**Homo sapiens Collagen alpha-4(IV) chain (COL4A4) [P53420]**

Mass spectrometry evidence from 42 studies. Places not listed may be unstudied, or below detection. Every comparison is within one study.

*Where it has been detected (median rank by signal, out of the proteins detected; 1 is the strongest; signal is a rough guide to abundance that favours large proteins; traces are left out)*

• lens capsule [rank 5 of 680 (2 studies, 4 to 6)]
• inner limiting membrane [rank 7 of 670 (1 study)]
• epiretinal membrane [rank 16 of 1200 (1 study)]
• anterior lens capsule [rank 76 of 5500 (1 study)]
• glomerulus [rank 86 of 1800 (5 studies, 64 to 200)]
• glomeruli [rank 72 of 1200 (4 studies, 13 to 130)]
• lung fibroblasts on scaffold [rank 120 of 390 (1 study)]
• alveolar type 2 epithelial cells [rank 870 of 2600 (1 study)]
• heart [rank 1200 of 4200 (1 study)]
• lung [rank 1000 of 2500 (3 studies, 810 to 7200)]
• colorectal cancer organoid cells [rank 1200 of 3000 (1 study)]
• thoracic aorta [rank 1800 of 6800 (1 study)]
• bronchial epithelial cells [rank 1500 of 3700 (1 study)]
• kidney tubules [rank 1900 of 5000 (1 study)]
• kidney tubulointerstitium [rank 2300 of 6800 (1 study)]
• kidney [rank 1700 of 3400 (4 studies, 1600 to 2200)]
• retina [rank 1900 of 4100 (2 studies, 550 to 3300)]
• iris [rank 1700 of 2800 (1 study)]
• craniopharyngioma [rank 2100 of 3600 (1 study)]
• meninges [rank 2100 of 3100 (1 study)]
• myocardium [rank 3200 of 6000 (1 study)]

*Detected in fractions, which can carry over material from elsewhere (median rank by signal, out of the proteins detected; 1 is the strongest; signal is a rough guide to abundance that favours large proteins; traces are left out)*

• glomerulus, extracellular matrix-enriched fraction [rank 17 of 1100 (1 study)]
• kidney tubulointerstitium, extracellular matrix-enriched fraction [rank 47 of 1500 (1 study)]
• lung, extracellular matrix [rank 56 of 320 (1 study)]
• lung scaffold, decellularized extracellular matrix [rank 79 of 480 (1 study)]
• lung, extracellular vesicles [rank 170 of 1800 (1 study)]
• prefrontal cortex, extracellular matrix [rank 90 of 350 (1 study)]
• cerebral cortex, microvessels [rank 480 of 6100 (1 study)]
• lung, insoluble fraction [rank 340 of 1400 (1 study)]

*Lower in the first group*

• nsp15 H235A EndoU mutant vs wild-type SARS-CoV-2 (72 h), in human stem cell-derived lung alveolar type II epithelial cells: 2.8× (n=3)
• nsp15 K290A EndoU mutant vs wild-type SARS-CoV-2 (72 h), in human stem cell-derived lung alveolar type II epithelial cells: 2.6× (n=3)
• development group (neonates and infants) vs children and adults, in brain microvessels isolated from post-mortem human cortex: 80× (n=10)
• KANSL2 overexpression vs empty-vector control, in human NCI-H929 multiple myeloma cells: 1.3× (n=4)